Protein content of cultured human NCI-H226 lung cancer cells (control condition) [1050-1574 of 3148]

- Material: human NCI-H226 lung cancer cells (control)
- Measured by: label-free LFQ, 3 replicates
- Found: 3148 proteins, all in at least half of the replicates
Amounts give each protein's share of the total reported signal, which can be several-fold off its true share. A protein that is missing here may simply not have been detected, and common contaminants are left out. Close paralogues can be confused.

rank	gene	share (ppm)	found_in
1050	AMPD2	120	3/3
1051	NCKAP1	120	3/3
1052	BRIX1	120	3/3
1053	GSTM3	120	3/3
1054	TGM2	120	3/3
1055	KPNA3	120	3/3
1056	TOP2A	120	3/3
1057	ITSN1	120	3/3
1058	TOR1AIP2	120	3/3
1059	YTHDF3	120	3/3
1060	SCARB2	120	3/3
1061	PHPT1	120	3/3
1062	EHD2	120	3/3
1063	JPT1	120	3/3
1064	DYNC1I2	120	3/3
1065	EIF1AX	120	3/3
1066	DNM1L	120	3/3
1067	ECI1	120	3/3
1068	PHF5A	120	3/3
1069	PDCD6	120	3/3
1070	TOP1	120	3/3
1071	REEP5	120	3/3
1072	LTA4H	120	3/3
1073	SEC23B	120	3/3
1074	CNP	120	3/3
1075	GATD3	120	3/3
1076	PFAS	120	3/3
1077	PPP1R12A	120	3/3
1078	PPP1R7	120	3/3
1079	MAGED2	120	3/3
1080	TWF2	120	3/3
1081	ECPAS	120	3/3
1082	UBE2M	120	3/3
1083	PTBP3	120	3/3
1084	ETHE1	120	3/3
1085	ARPC5	120	3/3
1086	SPAG9	120	3/3
1087	EIF3K	120	3/3
1088	DAZAP1	120	3/3
1089	PSMB7	110	3/3
1090	PNPT1	110	3/3
1091	ANLN	110	3/3
1092	SNX1	110	3/3
1093	NAT10	110	3/3
1094	NDRG1	110	3/3
1095	DNAJC10	110	3/3
1096	PRRC2C	110	3/3
1097	MT-CO2	110	3/3
1098	ATP5F1C	110	3/3
1099	DPY30	110	3/3
1100	SNX6	110	3/3
1101	PGRMC1	110	3/3
1102	NOP58	110	3/3
1103	COPS4	110	3/3
1104	GPS1	110	3/3
1105	BAG6	110	3/3
1106	CCDC47	110	3/3
1107	LETM1	110	3/3
1108	TPP2	110	3/3
1109	COPS2	110	3/3
1110	UNC45A	110	3/3
1111	MYADM	110	3/3
1112	MCM5	110	3/3
1113	MET	110	3/3
1114	TAF15	110	3/3
1115	PURA	110	3/3
1116	EIF5	110	3/3
1117	TOMM40	110	3/3
1118	ATP5MF	110	3/3
1119	CSNK2A1/CSNK2A3	110	3/3
1120	VTA1	110	3/3
1121	TAP2	110	3/3
1122	PPL	110	3/3
1123	CHMP4B	110	3/3
1124	CHCHD3	110	3/3
1125	MCM6	110	3/3
1126	TMX1	110	3/3
1127	ACP1	110	3/3
1128	SURF4	110	3/3
1129	PPP5C	110	3/3
1130	API5	110	3/3
1131	SGTA	110	3/3
1132	BST1	110	3/3
1133	RBMS1	110	3/3
1134	AHCYL1/AHCYL2	110	3/3
1135	DYNC1LI2	110	3/3
1136	ACOT9	110	3/3
1137	PFN2	110	3/3
1138	EIF3H	110	3/3
1139	COX5B	110	3/3
1140	ILK	110	3/3
1141	OSBPL3	110	3/3
1142	METAP1	110	3/3
1143	AP3B1	110	3/3
1144	S100A6	110	3/3
1145	SLC25A22	110	3/3
1146	PDLIM2	110	3/3
1147	CDK1	100	3/3
1148	HECTD1	100	3/3
1149	SRRT	100	3/3
1150	COBLL1	100	3/3
1151	LUC7L2	100	3/3
1152	SLC7A5	100	3/3
1153	VBP1	100	3/3
1154	DYNLRB1	100	3/3
1155	HACD3	100	3/3
1156	CHD4	100	3/3
1157	STXBP2	100	3/3
1158	ERLIN1	100	3/3
1159	DAGLB	100	3/3
1160	NDUFS1	100	3/3
1161	COMT	100	3/3
1162	ACOT7	100	3/3
1163	VAPB	100	3/3
1164	GRPEL1	100	3/3
1165	OSBP	100	3/3
1166	AP3M1	100	3/3
1167	NAXE	100	3/3
1168	NUDCD1	100	3/3
1169	SMAD3	100	3/3
1170	DNAJC11	100	3/3
1171	HDAC2	100	3/3
1172	TXNDC17	100	3/3
1173	SLC39A14	100	3/3
1174	COL4A2	100	3/3
1175	FNDC3B	100	3/3
1176	UBE2I	100	3/3
1177	DCTD	100	3/3
1178	HARS1	100	3/3
1179	ACTL6A	100	3/3
1180	VASP	100	3/3
1181	ALDH16A1	100	3/3
1182	KPNA4	100	3/3
1183	PICALM	100	3/3
1184	ATP5MG	100	3/3
1185	PGM3	100	3/3
1186	MAPK1	99	3/3
1187	RTRAF	99	3/3
1188	FKBP11	99	3/3
1189	PFDN6	99	3/3
1190	SRSF9	98	3/3
1191	FEN1	98	3/3
1192	ATP1B3	98	3/3
1193	MAN2B1	98	3/3
1194	NAA50	98	3/3
1195	UBE2V2	98	3/3
1196	SLC44A2	98	3/3
1197	GAA	97	3/3
1198	TECR	97	3/3
1199	PGRMC2	97	3/3
1200	PNMA2	97	3/3
1201	EMC1	97	3/3
1202	SULT1A4/SULT1A3	96	3/3
1203	EIF4E	96	3/3
1204	MTA2	96	3/3
1205	RRP12	96	3/3
1206	CELF1	96	3/3
1207	RANBP2	96	3/3
1208	SLC16A3	96	3/3
1209	TOMM34	95	3/3
1210	MAGOH	95	3/3
1211	SAE1	95	3/3
1212	LSM5	95	3/3
1213	CTSA	95	3/3
1214	CPPED1	94	3/3
1215	GDF15	94	3/3
1216	CAV1	94	3/3
1217	EBNA1BP2	94	3/3
1218	TMEM109	94	3/3
1219	TSFM	94	3/3
1220	PCNP	94	3/3
1221	TBL2	94	3/3
1222	RAB18	94	3/3
1223	PSMD10	93	3/3
1224	DLAT	93	3/3
1225	SNRPA1	93	3/3
1226	HYI	92	3/3
1227	DNAJB1	92	3/3
1228	DHCR7	92	3/3
1229	SH3GL1	92	3/3
1230	SERPINB8	92	3/3
1231	GET3	92	3/3
1232	MCM2	92	3/3
1233	EIF3M	92	3/3
1234	ANKFY1	92	3/3
1235	VASN	91	3/3
1236	CFB	91	3/3
1237	PNP	91	3/3
1238	SEC61B	91	3/3
1239	GNL3	90	3/3
1240	METAP2	90	3/3
1241	RO60	90	3/3
1242	SLC25A24	90	3/3
1243	DDX18	90	3/3
1244	RAI14	90	3/3
1245	SRP9	90	3/3
1246	SERPINB1	90	3/3
1247	FAM136A	90	3/3
1248	DPP9	89	3/3
1249	ADGRG6	89	3/3
1250	STT3B	89	3/3
1251	ECHS1	89	3/3
1252	VPS29	89	3/3
1253	DENR	89	3/3
1254	GRHPR	89	3/3
1255	GLO1	89	3/3
1256	LOX	89	3/3
1257	COPS3	88	3/3
1258	CASP3	88	3/3
1259	NFKB1	88	3/3
1260	DUT	88	3/3
1261	CARS1	88	3/3
1262	STT3A	88	3/3
1263	BAX	88	3/3
1264	NRDC	88	3/3
1265	FBLIM1	88	3/3
1266	TMX3	88	3/3
1267	MTCH2	88	3/3
1268	CEP170	87	3/3
1269	ARPC4	87	3/3
1270	LAMTOR1	87	3/3
1271	FKBP10	87	3/3
1272	PPA2	87	3/3
1273	YBX3	87	3/3
1274	ERAP1	87	3/3
1275	GRN	87	3/3
1276	UPK3B	87	3/3
1277	PRKACB	87	3/3
1278	ABCC1	87	3/3
1279	RDH11	87	3/3
1280	NPC2	87	3/3
1281	EFHD2	87	3/3
1282	AASS	86	3/3
1283	UFL1	86	3/3
1284	GALE	86	3/3
1285	CD151	86	3/3
1286	FGF2	86	3/3
1287	RPA2	86	3/3
1288	NIFK	86	3/3
1289	MRC2	86	3/3
1290	NUMA1	86	3/3
1291	RRAS2	86	3/3
1292	TIMM44	85	3/3
1293	LSM4	85	3/3
1294	SLFN5	85	3/3
1295	SMC3	85	3/3
1296	DNPEP	85	3/3
1297	SUCLA2	85	3/3
1298	H2AZ2/H2AZ1	85	3/3
1299	SMARCC2	85	3/3
1300	NSDHL	85	3/3
1301	SMC2	85	3/3
1302	PLAUR	85	3/3
1303	SERPINB2	85	3/3
1304	DUSP3	85	3/3
1305	REXO2	85	3/3
1306	PRDX2	84	3/3
1307	NUCB2	84	3/3
1308	TMED9	84	3/3
1309	CYC1	84	3/3
1310	TBCB	84	3/3
1311	MYO1B	83	3/3
1312	UBE2K	83	3/3
1313	GRSF1	83	3/3
1314	CDH11	83	3/3
1315	STOML2	83	3/3
1316	RHOA	83	3/3
1317	TIMM50	82	3/3
1318	TIPRL	82	3/3
1319	LIN7C	82	3/3
1320	GORASP2	82	3/3
1321	WDR77	82	3/3
1322	NUCKS1	82	3/3
1323	AP1G1	81	3/3
1324	LACTB	81	3/3
1325	NAPRT	81	3/3
1326	CD99	81	3/3
1327	LACTB2	81	3/3
1328	RAB11FIP1	81	3/3
1329	RAB21	81	3/3
1330	LSS	81	3/3
1331	TNS3	81	3/3
1332	PFKM	81	3/3
1333	IDI1	80	3/3
1334	UFM1	80	3/3
1335	ERGIC1	80	3/3
1336	PSAT1	80	3/3
1337	NCLN	80	3/3
1338	GMFB	79	3/3
1339	GIGYF2	79	3/3
1340	PPAT	79	3/3
1341	SAMHD1	79	3/3
1342	CBX5	79	3/3
1343	SPR	79	3/3
1344	PPP6C	79	3/3
1345	CD9	79	3/3
1346	SNX5	79	3/3
1347	TMEM165	79	3/3
1348	AGPS	79	3/3
1349	COPS6	79	3/3
1350	COPS8	79	3/3
1351	EWSR1	79	3/3
1352	EIF4A2	79	3/3
1353	CDK6	78	3/3
1354	SNRPC	78	3/3
1355	PRKCA	78	3/3
1356	SMC4	78	3/3
1357	ATP2C1	78	3/3
1358	HEBP1	78	3/3
1359	ELAC2	78	3/3
1360	PSIP1	78	3/3
1361	HAT1	78	3/3
1362	CLIC3	78	3/3
1363	STOM	77	3/3
1364	CRK	77	3/3
1365	DNAJC8	77	3/3
1366	TMEM214	77	3/3
1367	RPRD1B	77	3/3
1368	SMC1A	76	3/3
1369	LSM2	76	3/3
1370	SEC24D	76	3/3
1371	AIMP2	76	3/3
1372	LPP	76	3/3
1373	TM9SF2	76	3/3
1374	PDXDC1	76	3/3
1375	PODXL	76	3/3
1376	HSPA6/HSPA7	76	2/3
1377	MX2	76	3/3
1378	ADRM1	75	3/3
1379	SLIRP	75	3/3
1380	FAH	75	3/3
1381	DYNC1LI1	75	3/3
1382	GSTK1	74	3/3
1383	CYFIP1	74	3/3
1384	POR	74	3/3
1385	DRG1	74	3/3
1386	SNRPG/SNRPGP15	74	3/3
1387	CRB2	74	3/3
1388	PLXNB2	74	3/3
1389	RPS27L	74	3/3
1390	GTF2F2	74	3/3
1391	HGS	74	3/3
1392	CLTB	74	3/3
1393	POLR2B	74	3/3
1394	MOGS	74	3/3
1395	QKI	74	3/3
1396	SPATS2L	74	3/3
1397	AFAP1	73	3/3
1398	PRPF40A	73	3/3
1399	UROD	73	3/3
1400	CSNK2A2	73	3/3
1401	DNAJC7	73	3/3
1402	ADSL	73	3/3
1403	ANO6	73	3/3
1404	MRTO4	73	3/3
1405	SCCPDH	73	3/3
1406	DIS3	73	3/3
1407	ANKRD2	72	3/3
1408	MYO6	72	3/3
1409	CYBRD1	72	3/3
1410	PES1	72	3/3
1411	APOL2	72	3/3
1412	BTF3L4	72	3/3
1413	HEG1	72	3/3
1414	SEC62	72	3/3
1415	VPS26A	71	3/3
1416	BST2	71	3/3
1417	MYEF2	71	3/3
1418	USP10	71	3/3
1419	GSS	71	3/3
1420	BAIAP2	71	3/3
1421	DAB2	71	3/3
1422	NUFIP2	71	3/3
1423	MAP7D1	71	3/3
1424	UBA7	71	3/3
1425	CAVIN2	71	3/3
1426	EEF1E1	71	3/3
1427	PTTG1IP	71	3/3
1428	NSFL1C	70	3/3
1429	SUCLG2	70	3/3
1430	SFXN3	70	3/3
1431	SNRPE	70	3/3
1432	RBM8A	70	3/3
1433	SAFB	70	3/3
1434	MBNL1	70	3/3
1435	TRAM1	70	3/3
1436	IFI35	70	3/3
1437	SF3A2	70	3/3
1438	SEC63	70	3/3
1439	RHEB	70	3/3
1440	TUBB3	69	3/3
1441	MRPL3	69	3/3
1442	EPHX1	69	3/3
1443	TMEM33	69	3/3
1444	IPO9	69	3/3
1445	PFDN1	69	3/3
1446	IARS2	69	3/3
1447	NUP153	69	3/3
1448	PACSIN2	69	3/3
1449	UBE2L3/UBE2L5	69	3/3
1450	PNN	69	3/3
1451	CAMK2D	69	3/3
1452	ATP2B1	69	3/3
1453	GBF1	69	3/3
1454	PEA15	69	3/3
1455	CRIM1	69	3/3
1456	SRP19	68	3/3
1457	SPCS2	68	3/3
1458	TCERG1	68	3/3
1459	PGAM5	68	3/3
1460	TM9SF4	68	3/3
1461	PTGR1	68	3/3
1462	CSNK2B	68	3/3
1463	RBM25	67	3/3
1464	FLOT2	67	3/3
1465	PNPO	67	3/3
1466	BAG2	67	3/3
1467	UGDH	67	3/3
1468	EBP	67	3/3
1469	COL18A1	67	3/3
1470	MAN2A1	67	3/3
1471	RBM4/RBM4B	67	3/3
1472	UPK1B	67	3/3
1473	OPA1	67	3/3
1474	RTN3	66	3/3
1475	AP2A2	66	3/3
1476	RAE1	66	3/3
1477	XPO7	66	3/3
1478	CPOX	66	3/3
1479	WWC1	66	3/3
1480	SNRPB2	66	3/3
1481	USP15	66	3/3
1482	PVR	65	3/3
1483	SART1	65	3/3
1484	HNRNPH2	65	3/3
1485	RBM39	65	3/3
1486	SNRPA	65	3/3
1487	PPP1CC	65	3/3
1488	RAD50	65	3/3
1489	TFAM	65	3/3
1490	ATP6V1G1	65	3/3
1491	ZNF185	65	3/3
1492	ANKLE2	64	2/3
1493	CLTA	64	3/3
1494	NDUFB10	64	3/3
1495	STAT2	64	3/3
1496	TCEA1	64	3/3
1497	SUPT5H	64	3/3
1498	SLC1A5	63	3/3
1499	UBXN1	63	3/3
1500	NRBP1	63	3/3
1501	BLMH	63	3/3
1502	MCM3	63	3/3
1503	S100A16	63	3/3
1504	MAGT1	63	3/3
1505	SMARCA5	63	3/3
1506	SLC25A11	63	3/3
1507	NIPSNAP1	63	3/3
1508	SRSF10	63	3/3
1509	SP100	63	3/3
1510	SLC2A1	62	3/3
1511	ATP5F1EP2/ATP5F1E	62	3/3
1512	RRS1	62	3/3
1513	FKBP2	62	3/3
1514	SPTLC1	62	3/3
1515	IL6ST	62	3/3
1516	THOP1	62	3/3
1517	DTYMK	62	3/3
1518	SGPL1	62	3/3
1519	RIPOR1	62	3/3
1520	FECH	61	3/3
1521	FLOT1	61	3/3
1522	MXRA7	61	3/3
1523	UBE2H	61	3/3
1524	M6PR	61	3/3
1525	IMPA1	61	3/3
1526	DHX30	61	3/3
1527	PYM1	61	3/3
1528	COX6A1	61	3/3
1529	PBDC1	61	3/3
1530	TIGAR	60	3/3
1531	TBL3	60	3/3
1532	AKAP12	60	3/3
1533	OCIAD1	60	3/3
1534	SON	60	3/3
1535	UBFD1	60	3/3
1536	PLP2	60	3/3
1537	LNPEP	60	3/3
1538	TSR1	60	3/3
1539	PARP14	60	3/3
1540	NUP93	60	3/3
1541	STX12	59	3/3
1542	BID	59	3/3
1543	MMS19	59	3/3
1544	NT5C3A	59	3/3
1545	FTL	59	3/3
1546	PPP1R14B	59	3/3
1547	DDX3Y	59	3/3
1548	DDX42	59	3/3
1549	STK10	59	3/3
1550	NDUFAB1	59	3/3
1551	PTK2	59	3/3
1552	ZC3H15	59	3/3
1553	GLOD4	59	3/3
1554	ZMPSTE24	59	3/3
1555	ATP13A1	59	3/3
1556	LUZP1	59	3/3
1557	DNAJC9	59	3/3
1558	WDR43	59	3/3
1559	LAMTOR3	59	3/3
1560	ABAT	58	3/3
1561	MTREX	58	3/3
1562	CLPTM1	58	3/3
1563	OAS2	58	3/3
1564	STX4	58	3/3
1565	TENM3	58	3/3
1566	H3-3A	58	3/3
1567	CPSF6	58	3/3
1568	NDUFS3	58	3/3
1569	SLTM	58	3/3
1570	CHMP5	58	3/3
1571	CD2AP	58	3/3
1572	PPP3CA	58	3/3
1573	TMEM263	58	3/3
1574	ATP5PF	58	3/3